60S ribosomal protein L7, putative (PBANKA_0405500), Plasmodium berghei

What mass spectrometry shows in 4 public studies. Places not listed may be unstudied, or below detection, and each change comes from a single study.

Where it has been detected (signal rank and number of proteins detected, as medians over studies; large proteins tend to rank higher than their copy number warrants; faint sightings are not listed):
zygotes | rank 210 of 1200 (1 study)
schizonts | rank 260 of 1800 (1 study)
salivary gland (Anopheles gambiae with Plasmodium berghei) | rank 1800 of 3000 (1 study)

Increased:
salivary glands of adult female Anopheles gambiae mosquitoes; Plasmodium berghei infection vs uninfected: quantified only in P. berghei infected (n=3)

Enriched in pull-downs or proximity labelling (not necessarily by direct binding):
anti-RFP pull-downs from Plasmodium berghei ANKA schizonts; mCherry-PP1c pull-down vs wild-type control pull-down: 3.5× (n=5)